Title: GFP-XRCC4 SUMO-interaction-motif mutant versus wild-type XRCC4 pull-downs in human U2OS cells

XRCC4 is a core factor in non-homologous end joining, the main pathway for rejoining DNA double-strand breaks, and it partners with DNA ligase 4. It carries a SUMO-interacting motif (SIM), a short sequence that binds SUMO non-covalently. Human U2OS cells were transfected with GFP-tagged XRCC4, either wild type or with the SIM mutated. GFP-containing complexes were captured on anti-GFP beads and analysed by label-free mass spectrometry; neither group was treated with a DNA-damaging drug.

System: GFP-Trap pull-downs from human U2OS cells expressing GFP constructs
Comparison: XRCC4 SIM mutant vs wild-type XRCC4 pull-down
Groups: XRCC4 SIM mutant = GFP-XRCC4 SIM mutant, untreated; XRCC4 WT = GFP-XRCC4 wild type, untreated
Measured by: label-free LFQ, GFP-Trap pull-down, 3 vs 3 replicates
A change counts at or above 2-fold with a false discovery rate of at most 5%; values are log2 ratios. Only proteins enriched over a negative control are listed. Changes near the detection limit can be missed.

Of 1477 proteins compared, none was higher and 1 lower in “XRCC4 SIM mutant” than in “XRCC4 WT”.

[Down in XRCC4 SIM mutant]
LIG4 (DNA ligase 4) [P49917]: -1.9.

DNA ligase 4 co-purifies less with the SIM mutant than with wild-type XRCC4. The mutant bait itself was recovered at somewhat lower levels than wild-type XRCC4, which accounts for part of the drop in co-purified ligase.